**Sus scrofa XIRP2 xin actin binding repeat containing 2 [ENSSSCP00000043657.3]**

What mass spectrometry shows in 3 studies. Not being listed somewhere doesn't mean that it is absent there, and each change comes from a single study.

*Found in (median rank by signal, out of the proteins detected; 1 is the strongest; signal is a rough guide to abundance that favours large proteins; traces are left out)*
longissimus dorsi muscle: rank 1200 of 5100 (1 study)
fermented sausage (Sus scrofa with Lactococcus lactis): rank 940 of 1900 (1 study)
skeletal muscle: rank 1300 of 3000 (1 study)

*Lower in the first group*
6 months vs 0 months old, small-body Lijiang pigs [longissimus dorsi muscle of small-body Lijiang pigs]: 1.9-fold (n=3)